**Effect of the deoxyhypusine synthase inhibitor GC7 on the proteome of human DU145 prostate cancer cells**

DU145 cells, an androgen-independent human prostate cancer line, were treated with GC7 and compared with untreated cells. GC7 blocks deoxyhypusine synthase, so eIF5A cannot acquire its activating hypusine modification. Hypusinated eIF5A helps ribosomes translate difficult motifs such as polyproline stretches, and has been linked to mitochondrial function in prostate cancer.

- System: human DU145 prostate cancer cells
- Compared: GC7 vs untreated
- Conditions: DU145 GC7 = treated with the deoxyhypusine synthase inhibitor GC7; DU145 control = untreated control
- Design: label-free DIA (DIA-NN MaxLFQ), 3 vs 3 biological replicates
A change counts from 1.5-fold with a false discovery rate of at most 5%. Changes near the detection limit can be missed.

Of 5941 proteins compared, 38 were higher and 242 lower in “DU145 GC7” than in “DU145 control”.

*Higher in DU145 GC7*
ATP synthase peripheral stalk subunit F6, mitochondrial (ATP5PF): 4.2×, 3/3 agree, q=0.004; Serine/threonine-protein kinase RIO3 (RIOK3): 3.5×, 3/3 agree, q=0.0007; Cobalamin trafficking protein CblD (MMADHC): 3.3×, 3/3 agree, q=0.01; CCAAT/enhancer-binding protein beta (CEBPB): 2.8×, 3/3 agree, q=0.03; Coiled-coil-helix-coiled-coil-helix domain-containing protein 2 (CHCHD2): 2.5×, 3/3 agree, q=0.01; Schlafen family member 5 (SLFN5): 2.5×, 3/3 agree, q=0.0004; Neutral amino acid transporter A (SLC1A4): 2.4×, 3/3 agree, q=0.0004; Sestrin-2 (SESN2): 2.4×, 3/3 agree, q=0.01.
Cystine/glutamate transporter (SLC7A11): 2.3×, 3/3 agree, q=0.001; MAP kinase-activating death domain protein (MADD): 2.2×, 2/2 agree, q=0.03; Sodium-coupled neutral amino acid symporter 2 (SLC38A2): 2.1×, 3/3 agree, q=0.002; Protein Niban 1 (NIBAN1): 2.1×, 3/3 agree, q=0.003; Phospholipid phosphatase 3 (PLPP3): 2.1×, 3/3 agree, q=0.002; Protein tyrosine phosphatase type IVA 1 (PTP4A1): 2×, 3/3 agree, q=0.004; Asparagine synthetase [glutamine-hydrolyzing] (ASNS): 2×, 3/3 agree, q=0.0009; Molybdenum cofactor sulfurase (MOCOS): 1.9×, 3/3 agree, q=0.003.
Histone H1.10 (H1-10): 1.9×, 3/3 agree, q=0.002; Cdc42 effector protein 1 (CDC42EP1): 1.8×, 3/3 agree, q=0.02; Inositol-trisphosphate 3-kinase A (ITPKA): 1.8×, 3/3 agree, q=0.02; GTP-binding protein 2 (GTPBP2): 1.8×, 3/3 agree, q=0.004; Cystathionine gamma-lyase (CTH): 1.8×, 3/3 agree, q=0.04; Phosphoserine aminotransferase (PSAT1): 1.8×, 3/3 agree, q=0.0008; Epsin-3 (EPN3): 1.8×, 3/3 agree, q=0.01; Amino acid transporter heavy chain SLC3A2 (SLC3A2): 1.8×, 3/3 agree, q=0.0001.
Microtubule-associated protein 1B (MAP1B): 1.8×, 3/3 agree, q=0.002; Cystathionine beta-synthase (CBS): 1.7×, 3/3 agree, q=0.001; Large neutral amino acids transporter small subunit 1 (SLC7A5): 1.7×, 3/3 agree, q=0.0009; Interferon-related developmental regulator 1 (IFRD1): 1.7×, 3/3 agree, q=0.03; Phosphoserine phosphatase (PSPH): 1.6×, 3/3 agree, q=0.002; Sodium-coupled neutral amino acid symporter 1 (SLC38A1): 1.6×, 3/3 agree, q=0.003; Rho guanine nucleotide exchange factor 2 (ARHGEF2): 1.6×, 3/3 agree, q=0.002; Neutral amino acid transporter B(0) (SLC1A5): 1.5×, 3/3 agree, q=0.001.
D-3-phosphoglycerate dehydrogenase (PHGDH): 1.5×, 3/3 agree, q=0.003; Melanoma inhibitory activity protein 2 (MIA2): 1.5×, 3/3 agree, q=0.01; Alanine--tRNA ligase, cytoplasmic (AARS1): 1.5×, 3/3 agree, q=0.002; Cysteine--tRNA ligase, cytoplasmic (CARS1): 1.5×, 3/3 agree, q=0.002; Ferritin light chain (FTL): 1.5×, 3/3 agree, q=0.01; Sorting nexin-18 (SNX18): 1.5×, 3/3 agree, q=0.04.

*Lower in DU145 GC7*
Large ribosomal subunit protein mL38 (MRPL38): 18×, 3/3 agree, q=9e-05; Elongation factor Tu, mitochondrial (TUFM): 11×, 3/3 agree, q=0.009; Large ribosomal subunit protein mL37 (MRPL37): 8.5×, 2/2 agree, q=0.0004; Small ribosomal subunit protein uS11m (MRPS11): 8.4×, 3/3 agree, q=0.001; Mitochondrial ribonuclease P catalytic subunit (PRORP): 7.8×, 3/3 agree, q=0.003; Small ribosomal subunit protein mS29 (DAP3): 7.8×, 3/3 agree, q=0.004; Small ribosomal subunit protein uS7m (MRPS7): 7.3×, 3/3 agree, q=0.001; Large ribosomal subunit protein uL4m (MRPL4): 6.9×, 3/3 agree, q=0.001; Small ribosomal subunit protein mS22 (MRPS22): 6.3×, 3/3 agree, q=0.006; Dihydrolipoyl dehydrogenase, mitochondrial (DLD): 6.2×, 3/3 agree, q=0.006; Small ribosomal subunit protein mS35 (MRPS35): 6.1×, 3/3 agree, q=0.002; Small ribosomal subunit protein uS17m (MRPS17): 5.7×, 3/3 agree, q=0.0008; Small ribosomal subunit protein uS9m (MRPS9): 5.7×, 3/3 agree, q=0.0007; Large ribosomal subunit protein mL46 (MRPL46): 5.4×, 2/2 agree, q=0.0001; Small ribosomal subunit protein bS16m (MRPS16): 5.3×, 3/3 agree, q=0.01; FAST kinase domain-containing protein 4 (TBRG4): 5.3×, 3/3 agree, q=0.002; Large ribosomal subunit protein mL39 (MRPL39): 5.1×, 3/3 agree, q=0.0001; Small ribosomal subunit protein mS40 (MRPS18B): 5×, 3/3 agree, q=0.0008; Large ribosomal subunit protein uL1m (MRPL1): 5×, 3/3 agree, q=0.004; Small ribosomal subunit protein mS23 (MRPS23): 4.9×, 3/3 agree, q=0.002.
DNA-directed RNA polymerase, mitochondrial (POLRMT): 4.8×, 3/3 agree, q=0.01; Methylmalonyl-CoA mutase, mitochondrial (MMUT): 4.6×, 2/2 agree, q=0.0002; Large ribosomal subunit protein mL49 (MRPL49): 4.5×, 3/3 agree, q=0.002; Large ribosomal subunit protein uL22m (MRPL22): 4.4×, 3/3 agree, q=0.002; Large ribosomal subunit protein mL62 (MRPL58): 4.3×, 3/3 agree, q=9e-05; Small ribosomal subunit protein mS26 (MRPS26): 4.3×, 3/3 agree, q=0.002; Small ribosomal subunit protein uS5m (MRPS5): 4×, 2/2 agree, q=0.003; Small ribosomal subunit protein uS2m (MRPS2): 3.9×, 3/3 agree, q=9e-05; rRNA methyltransferase 1, mitochondrial (MRM1): 3.9×, 3/3 agree, q=0.01; Thiosulfate sulfurtransferase (TST): 3.9×, 3/3 agree, q=0.02; Dimethyladenosine transferase 1, mitochondrial (TFB1M): 3.8×, 3/3 agree, q=0.0007; Glutamyl-tRNA(Gln) amidotransferase subunit C, mitochondrial (GATC): 3.8×, 2/2 agree, q=0.04; Mitochondrial genome maintenance exonuclease 1 (MGME1): 3.7×, 2/2 agree, q=0.01; Translation initiation factor IF-2, mitochondrial (MTIF2): 3.6×, 3/3 agree, q=0.01; Evolutionarily conserved signaling intermediate in Toll pathway, mitochondrial (ECSIT): 3.6×, 2/2 agree, q=0.001; Large ribosomal subunit protein uL15m (MRPL15): 3.6×, 3/3 agree, q=0.003; NFU1 iron-sulfur cluster scaffold homolog, mitochondrial (NFU1): 3.5×, 3/3 agree, q=0.006; Large ribosomal subunit protein uL29m (MRPL47): 3.5×, 3/3 agree, q=0.0009; Large ribosomal subunit protein uL2m (MRPL2): 3.4×, 3/3 agree, q=0.002; FAST kinase domain-containing protein 2, mitochondrial (FASTKD2): 3.4×, 3/3 agree, q=0.006.
Paraneoplastic antigen Ma1 (PNMA1): 3.4×, 3/3 agree, q=0.02; Succinate--CoA ligase [GDP-forming] subunit beta, mitochondrial (SUCLG2): 3.2×, 3/3 agree, q=0.01; Large ribosomal subunit protein mL66 (MRPS18A): 3.2×, 3/3 agree, q=0.0007; Small ribosomal subunit protein mS34 (MRPS34): 3.1×, 3/3 agree, q=0.001; Elongation factor G, mitochondrial (GFM1): 3×, 3/3 agree, q=0.008; 2,4-dienoyl-CoA reductase [(3E)-enoyl-CoA-producing], mitochondrial (DECR1): 3×, 3/3 agree, q=0.01; Elongation factor Ts, mitochondrial (TSFM): 3×, 3/3 agree, q=0.05; tRNA methyltransferase 10 homolog C (TRMT10C): 3×, 3/3 agree, q=0.002; Outer kinetochore KNL1 complex subunit ZWINT (ZWINT): 2.9×, 3/3 agree, q=0.02; Trifunctional enzyme subunit beta, mitochondrial (HADHB): 2.9×, 3/3 agree, q=0.02; Trifunctional enzyme subunit alpha, mitochondrial (HADHA): 2.9×, 3/3 agree, q=0.008; Isocitrate dehydrogenase [NAD] subunit beta, mitochondrial (IDH3B): 2.8×, 3/3 agree, q=0.01; Protein arginine methyltransferase NDUFAF7, mitochondrial (NDUFAF7): 2.8×, 3/3 agree, q=0.004; Small ribosomal subunit protein bS1m (MRPS28): 2.8×, 3/3 agree, q=0.004; NADH dehydrogenase [ubiquinone] iron-sulfur protein 7, mitochondrial (NDUFS7): 2.8×, 3/3 agree, q=0.03; Small ribosomal subunit protein mS27 (MRPS27): 2.8×, 3/3 agree, q=0.01; Valine--tRNA ligase, mitochondrial (VARS2): 2.7×, 3/3 agree, q=0.002; 4-hydroxyphenylpyruvate dioxygenase-like protein (HPDL): 2.7×, 2/2 agree, q=0.01; Glutamyl-tRNA(Gln) amidotransferase subunit A, mitochondrial (QRSL1): 2.7×, 3/3 agree, q=0.01; BET1-like protein (BET1L): 2.7×, 2/2 agree, q=0.01.
SRA stem-loop-interacting RNA-binding protein, mitochondrial (SLIRP): 2.6×, 3/3 agree, q=0.0005; Threonine--tRNA ligase, mitochondrial (TARS2): 2.6×, 3/3 agree, q=0.003; Alanine--tRNA ligase, mitochondrial (AARS2): 2.6×, 3/3 agree, q=0.009; Succinate--CoA ligase [ADP-forming] subunit beta, mitochondrial (SUCLA2): 2.5×, 3/3 agree, q=0.004; Small ribosomal subunit protein mS25 (MRPS25): 2.5×, 2/2 agree, q=0.0008; Protein MCM10 homolog (MCM10): 2.5×, 3/3 agree, q=0.02; FAST kinase domain-containing protein 5, mitochondrial (FASTKD5): 2.5×, 3/3 agree, q=0.01; Large ribosomal subunit protein bL32m (MRPL32): 2.5×, 3/3 agree, q=0.01; Succinate--CoA ligase [ADP/GDP-forming] subunit alpha, mitochondrial (SUCLG1): 2.5×, 3/3 agree, q=0.01; Aconitate hydratase, mitochondrial (ACO2): 2.4×, 3/3 agree, q=0.01; Ubiquitin-conjugating enzyme E2 T (UBE2T): 2.4×, 3/3 agree, q=0.0007; Serine/threonine-protein kinase PLK1 (PLK1): 2.4×, 3/3 agree, q=0.002; Small ribosomal subunit protein uS15m (MRPS15): 2.4×, 3/3 agree, q=0.006; NADH-ubiquinone oxidoreductase chain 5 (MT-ND5): 2.4×, 3/3 agree, q=0.02; Ubiquinone biosynthesis protein COQ9, mitochondrial (COQ9): 2.4×, 3/3 agree, q=0.006; Cyclin-dependent kinase 4 (CDK4): 2.4×, 3/3 agree, q=0.004; NADH-ubiquinone oxidoreductase 75 kDa subunit, mitochondrial (NDUFS1): 2.3×, 3/3 agree, q=0.002; Aurora kinase A (AURKA): 2.3×, 3/3 agree, q=0.002; 2-oxoisovalerate dehydrogenase subunit beta, mitochondrial (BCKDHB): 2.3×, 2/2 agree, q=0.01; Ribonuclease H1 (RNASEH1): 2.3×, 2/2 agree, q=0.05.
Spermatogenesis-associated protein 20 (SPATA20): 2.3×, 3/3 agree, q=0.04; Pyruvate dehydrogenase E1 component subunit alpha, somatic form, mitochondrial (PDHA1): 2.2×, 3/3 agree, q=0.006; Proline-rich protein 11 (PRR11): 2.2×, 3/3 agree, q=0.01; NADH dehydrogenase [ubiquinone] iron-sulfur protein 8, mitochondrial (NDUFS8): 2.2×, 3/3 agree, q=0.003; Kinesin-like protein KIF20A (KIF20A): 2.2×, 3/3 agree, q=0.02; Pyruvate dehydrogenase E1 component subunit beta, mitochondrial (PDHB): 2.2×, 3/3 agree, q=0.01; Leucine-rich PPR motif-containing protein, mitochondrial (LRPPRC): 2.2×, 3/3 agree, q=9e-05; Ubiquitin-conjugating enzyme E2 S (UBE2S): 2.1×, 3/3 agree, q=0.008; Endoribonuclease YbeY (YBEY): 2.1×, 2/2 agree, q=0.02; NADH dehydrogenase [ubiquinone] 1 alpha subcomplex subunit 12 (NDUFA12): 2.1×, 3/3 agree, q=0.008; NADH dehydrogenase [ubiquinone] 1 alpha subcomplex assembly factor 3 (NDUFAF3): 2.1×, 3/3 agree, q=0.004; Isocitrate dehydrogenase [NAD] subunit alpha, mitochondrial (IDH3A): 2.1×, 3/3 agree, q=0.01; Transcription factor A, mitochondrial (TFAM): 2.1×, 3/3 agree, q=0.0009; Iron-sulfur cluster assembly 1 homolog, mitochondrial (ISCA1): 2.1×, 3/3 agree, q=0.03; Myeloid leukemia factor 2 (MLF2): 2.1×, 3/3 agree, q=0.01; NADH dehydrogenase [ubiquinone] flavoprotein 1, mitochondrial (NDUFV1): 2.1×, 3/3 agree, q=0.002; Protein ECT2 (ECT2): 2.1×, 3/3 agree, q=0.007; NADH dehydrogenase [ubiquinone] 1 alpha subcomplex subunit 2 (NDUFA2): 2.1×, 3/3 agree, q=0.01; NADH dehydrogenase [ubiquinone] iron-sulfur protein 3, mitochondrial (NDUFS3): 2.1×, 3/3 agree, q=0.002; ATP-dependent clpX-like chaperone, mitochondrial (CLPX): 2.1×, 3/3 agree, q=0.008.
NADH dehydrogenase [ubiquinone] iron-sulfur protein 2, mitochondrial (NDUFS2): 2.1×, 3/3 agree, q=0.002; Dimethyladenosine transferase 2, mitochondrial (TFB2M): 2×, 3/3 agree, q=0.01; NADH dehydrogenase [ubiquinone] 1 alpha subcomplex subunit 5 (NDUFA5): 2×, 3/3 agree, q=0.006; Translation factor GUF1, mitochondrial (GUF1): 2×, 3/3 agree, q=0.007; Smoothelin (SMTN): 2×, 3/3 agree, q=0.004; Nitric oxide-associated protein 1 (NOA1): 2×, 2/2 agree, q=0.03; Leucine-rich repeat protein 1 (LRR1): 2×, 3/3 agree, q=0.009; Anillin (ANLN): 2×, 3/3 agree, q=0.001; Protein regulator of cytokinesis 1 (PRC1): 2×, 3/3 agree, q=0.008; Ankyrin repeat and SOCS box protein 3 (ASB3): 2×, 3/3 agree, q=0.01; Large ribosomal subunit protein mL53 (MRPL53): 2×, 3/3 agree, q=0.001; TOM1-like protein 2 (TOM1L2): 2×, 3/3 agree, q=0.03; NADH dehydrogenase [ubiquinone] flavoprotein 2, mitochondrial (NDUFV2): 2×, 3/3 agree, q=0.003; Ubiquitin-conjugating enzyme E2 C (UBE2C): 2×, 3/3 agree, q=0.006; Acetyl-CoA acetyltransferase, mitochondrial (ACAT1): 1.9×, 3/3 agree, q=0.002; TRPM8 channel-associated factor 1 (TCAF1): 1.9×, 3/3 agree, q=0.004; BTB/POZ domain-containing protein KCTD5 (KCTD5): 1.9×, 3/3 agree, q=0.006; Nucleolar and spindle-associated protein 1 (NUSAP1): 1.9×, 3/3 agree, q=0.009; Acyl-CoA 6-desaturase (FADS2): 1.9×, 3/3 agree, q=0.001; NADH dehydrogenase [ubiquinone] 1 alpha subcomplex subunit 6 (NDUFA6): 1.9×, 3/3 agree, q=0.007.
Stearoyl-CoA desaturase (SCD): 1.9×, 3/3 agree, q=0.008; NADH dehydrogenase [ubiquinone] 1 beta subcomplex subunit 8, mitochondrial (NDUFB8): 1.9×, 3/3 agree, q=0.004; Histone RNA hairpin-binding protein (SLBP): 1.9×, 3/3 agree, q=0.007; Centrosomal protein of 55 kDa (CEP55): 1.9×, 3/3 agree, q=0.006; Sorting nexin-17 (SNX17): 1.9×, 3/3 agree, q=0.0009; NADH dehydrogenase [ubiquinone] 1 beta subcomplex subunit 9 (NDUFB9): 1.9×, 3/3 agree, q=0.003; Serine protease 23 (PRSS23): 1.9×, 3/3 agree, q=0.007; Ribonucleoside-diphosphate reductase subunit M2 (RRM2): 1.9×, 3/3 agree, q=0.005; Membrane-associated tyrosine- and threonine-specific cdc2-inhibitory kinase (PKMYT1): 1.9×, 3/3 agree, q=0.04; Poly(A) RNA polymerase, mitochondrial (MTPAP): 1.8×, 3/3 agree, q=0.003; Cell division cycle protein 20 homolog (CDC20): 1.8×, 3/3 agree, q=0.003; Aurora kinase B (AURKB): 1.8×, 3/3 agree, q=0.02; Low-density lipoprotein receptor (LDLR): 1.8×, 3/3 agree, q=0.003; Uracil-DNA glycosylase (UNG): 1.8×, 3/3 agree, q=0.009; Melanoma-associated antigen D1 (MAGED1): 1.8×, 3/3 agree, q=0.009; DNA repair and recombination protein RAD54B (RAD54B): 1.8×, 3/3 agree, q=0.04; Rac GTPase-activating protein 1 (RACGAP1): 1.8×, 3/3 agree, q=0.002; Protein FAM83D (FAM83D): 1.8×, 3/3 agree, q=0.006; RCC1-like G exchanging factor-like protein (RCC1L): 1.8×, 3/3 agree, q=0.01; F-box/WD repeat-containing protein 11 (FBXW11): 1.8×, 3/3 agree, q=0.03.
Aldehyde dehydrogenase, mitochondrial (ALDH2): 1.8×, 3/3 agree, q=0.02; DNA repair protein RAD51 homolog 1 (RAD51): 1.8×, 3/3 agree, q=0.02; Cytoskeleton-associated protein 2 (CKAP2): 1.8×, 3/3 agree, q=0.02; Maternal embryonic leucine zipper kinase (MELK): 1.8×, 3/3 agree, q=0.03; F-box only protein 21 (FBXO21): 1.8×, 3/3 agree, q=0.01; Probable ATP-dependent RNA helicase DDX28 (DDX28): 1.7×, 3/3 agree, q=0.01; Importin subunit alpha-1 (KPNA2): 1.7×, 3/3 agree, q=0.002; Translation initiation factor eIF2 assembly protein (CDC123): 1.7×, 3/3 agree, q=0.02; Haloacid dehalogenase-like hydrolase domain-containing 5 (HDHD5): 1.7×, 3/3 agree, q=0.01; Syntenin-1 (SDCBP): 1.7×, 3/3 agree, q=0.002; MAP kinase-activated protein kinase 2 (MAPKAPK2): 1.7×, 3/3 agree, q=0.01; Carnitine O-acetyltransferase (CRAT): 1.7×, 3/3 agree, q=0.003; Aldehyde dehydrogenase X, mitochondrial (ALDH1B1): 1.7×, 3/3 agree, q=0.004; Methylcrotonoyl-CoA carboxylase beta chain, mitochondrial (MCCC2): 1.7×, 3/3 agree, q=0.01; Targeting protein for Xklp2 (TPX2): 1.7×, 3/3 agree, q=0.003; Squalene monooxygenase (SQLE): 1.7×, 3/3 agree, q=0.01; G2/mitotic-specific cyclin-B2 (CCNB2): 1.7×, 3/3 agree, q=0.01; ATP-dependent Clp protease proteolytic subunit, mitochondrial (CLPP): 1.7×, 3/3 agree, q=0.01; E3 ubiquitin-protein ligase AMFR (AMFR): 1.7×, 3/3 agree, q=0.002; 2-oxoadipate dehydrogenase complex component E1 (DHTKD1): 1.7×, 3/3 agree, q=0.05.
NADH dehydrogenase [ubiquinone] 1 beta subcomplex subunit 4 (NDUFB4): 1.7×, 3/3 agree, q=0.007; Cytochrome c oxidase subunit NDUFA4 (NDUFA4): 1.7×, 3/3 agree, q=0.02; Thymidine kinase, cytosolic (TK1): 1.7×, 3/3 agree, q=0.007; Iron-responsive element-binding protein 2 (IREB2): 1.7×, 3/3 agree, q=0.03; Pentatricopeptide repeat-containing protein 1, mitochondrial (PTCD1): 1.7×, 3/3 agree, q=0.03; NADH dehydrogenase [ubiquinone] 1 alpha subcomplex assembly factor 4 (NDUFAF4): 1.7×, 3/3 agree, q=0.02; CD70 antigen (CD70): 1.6×, 3/3 agree, q=0.03; SLC35A4 upstream open reading frame protein (SLC35A4): 1.6×, 3/3 agree, q=0.02; Isocitrate dehydrogenase [NAD] subunit gamma, mitochondrial (IDH3G): 1.6×, 3/3 agree, q=0.01; NADH dehydrogenase [ubiquinone] 1 alpha subcomplex subunit 13 (NDUFA13): 1.6×, 3/3 agree, q=0.002; Proline dehydrogenase 1, mitochondrial (PRODH): 1.6×, 3/3 agree, q=0.04; Ubiquitin-like protein 5 (UBL5): 1.6×, 3/3 agree, q=0.009; Poly(A) polymerase gamma (PAPOLG): 1.6×, 3/3 agree, q=0.02; ATP-dependent RNA helicase DHX30 (DHX30): 1.6×, 3/3 agree, q=0.001; Protein ecdysoneless homolog (ECD): 1.6×, 3/3 agree, q=0.01; ATP-dependent zinc metalloprotease YME1L1 (YME1L1): 1.6×, 3/3 agree, q=0.005; BAG family molecular chaperone regulator 1 (BAG1): 1.6×, 3/3 agree, q=0.03; SHC SH2 domain-binding protein 1 (SHCBP1): 1.6×, 3/3 agree, q=0.01; Kinesin-like protein KIF23 (KIF23): 1.6×, 3/3 agree, q=0.03; NADH dehydrogenase [ubiquinone] iron-sulfur protein 4, mitochondrial (NDUFS4): 1.6×, 3/3 agree, q=0.01.
sn-1-specific diacylglycerol lipase ABHD11 (ABHD11): 1.6×, 3/3 agree, q=0.01; WD repeat-containing protein 76 (WDR76): 1.6×, 3/3 agree, q=0.01; Cochlin (COCH): 1.6×, 3/3 agree, q=0.02; Disks large-associated protein 5 (DLGAP5): 1.6×, 3/3 agree, q=0.02; Cytochrome b-c1 complex subunit Rieske, mitochondrial (UQCRFS1): 1.6×, 3/3 agree, q=0.004; NADH dehydrogenase [ubiquinone] 1 subunit C2 (NDUFC2): 1.6×, 3/3 agree, q=0.004; Rho guanine nucleotide exchange factor 26 (ARHGEF26): 1.6×, 3/3 agree, q=0.03; Exostosin-2 (EXT2): 1.6×, 3/3 agree, q=0.02; Transforming acidic coiled-coil-containing protein 3 (TACC3): 1.5×, 3/3 agree, q=0.01; Cell division cycle-associated protein 2 (CDCA2): 1.5×, 3/3 agree, q=0.02; Kinesin-like protein KIFC1 (KIFC1): 1.5×, 3/3 agree, q=0.004; Kinetochore protein NDC80 homolog (NDC80): 1.5×, 3/3 agree, q=0.02; NADH dehydrogenase [ubiquinone] iron-sulfur protein 5 (NDUFS5): 1.5×, 3/3 agree, q=0.03; Protein strawberry notch homolog 1 (SBNO1): 1.5×, 3/3 agree, q=0.01; Sperm-associated antigen 5 (SPAG5): 1.5×, 3/3 agree, q=0.04; Deoxyhypusine hydroxylase (DOHH): 1.5×, 3/3 agree, q=0.007; AN1-type zinc finger protein 6 (ZFAND6): 1.5×, 3/3 agree, q=0.01; G2/mitotic-specific cyclin-B1 (CCNB1): 1.5×, 3/3 agree, q=0.007; Mortality factor 4-like protein 1 (MORF4L1): 1.5×, 3/3 agree, q=0.007; Mediator of RNA polymerase II transcription subunit 15 (MED15): 1.5×, 3/3 agree, q=0.01.
Cytochrome b-c1 complex subunit 7 (UQCRB): 1.5×, 3/3 agree, q=0.01; Squalene synthase (FDFT1): 1.5×, 3/3 agree, q=0.004; NAD-dependent malic enzyme, mitochondrial (ME2): 1.5×, 3/3 agree, q=0.006.

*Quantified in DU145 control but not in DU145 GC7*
Large ribosomal subunit protein uL13m (MRPL13): 3/3 replicates; Large ribosomal subunit protein bL21m (MRPL21): 3/3 replicates; Large ribosomal subunit protein uL11m (MRPL11): 3/3 replicates; Small ribosomal subunit protein mS33 (MRPS33): 3/3 replicates; Large ribosomal subunit protein mL43 (MRPL43): 3/3 replicates; Large ribosomal subunit protein uL14m (MRPL14): 3/3 replicates; GTPase Era, mitochondrial (ERAL1): 3/3 replicates; Large ribosomal subunit protein bL27m (MRPL27): 3/3 replicates; Large ribosomal subunit protein uL23m (MRPL23): 3/3 replicates; Large ribosomal subunit protein mL55 (MRPL55): 3/3 replicates; Small ribosomal subunit protein uS12m (MRPS12): 3/3 replicates.
Large ribosomal subunit protein bL9m (MRPL9): 3/3 replicates; Large ribosomal subunit protein uL16m (MRPL16): 3/3 replicates; Mitochondrial ribosome and complex I assembly factor AltMIEF1 (MIEF1): 3/3 replicates; Large ribosomal subunit protein mL40 (MRPL40): 3/3 replicates; Large ribosomal subunit protein mL64 (GADD45GIP1): 3/3 replicates; Receptor-type tyrosine-protein phosphatase alpha (PTPRA): 3/3 replicates; Large ribosomal subunit protein mL48 (MRPL48): 3/3 replicates; Large ribosomal subunit protein bL28m (MRPL28): 3/3 replicates; NAD(P)H oxidoreductase RTN4IP1, mitochondrial (RTN4IP1): 3/3 replicates; Small ribosomal subunit protein uS14m (MRPS14): 3/3 replicates; Large ribosomal subunit protein bL20m (MRPL20): 3/3 replicates.
Acyl-CoA dehydrogenase family member 10 (ACAD10): 3/3 replicates; Iron-sulfur cluster co-chaperone protein HscB (HSCB): 3/3 replicates; Methylmalonic aciduria type A protein, mitochondrial (MMAA): 3/3 replicates; Mitochondrial tRNA methylthiotransferase CDK5RAP1 (CDK5RAP1): 3/3 replicates; Pentatricopeptide repeat-containing protein 2, mitochondrial (PTCD2): 3/3 replicates; Peptidyl-tRNA hydrolase (PTRH1): 3/3 replicates; Large ribosomal subunit protein mL63 (MRPL57): 3/3 replicates; Methylmalonate-semialdehyde/malonate-semialdehyde dehydrogenase [acylating], mitochondrial (ALDH6A1): 3/3 replicates; Mitochondrial ribosome-associated GTPase 1 (MTG1): 3/3 replicates; Cyclin-dependent kinases regulatory subunit 2 (CKS2): 3/3 replicates; Complex I intermediate-associated protein 30, mitochondrial (NDUFAF1): 3/3 replicates.
Large ribosomal subunit protein uL30m (MRPL30): 3/3 replicates; Vacuolar ATPase assembly protein VMA22 (VMA22): 3/3 replicates; Putative GTP-binding protein 6 (GTPBP6): 3/3 replicates; 12S rRNA N(4)-cytidine methyltransferase METTL15 (METTL15): 3/3 replicates; Transcriptional regulator Kaiso (ZBTB33): 3/3 replicates; Ribosomal biogenesis factor (RBIS): 3/3 replicates.

Many subunits of the mitochondrial ribosome are lower after treatment, as are the mitochondrial elongation factor TUFM and the mitochondrial RNA polymerase POLRMT; several are detected only in untreated cells. Among the increases are amino acid transporters (SLC7A11, SLC7A5, SLC3A2, SLC38A2, SLC1A4) and the biosynthetic enzymes ASNS, PSAT1, PSPH, CTH and CBS, together with SESN2 and CEBPB. This set is typical of the ATF4-driven integrated stress response.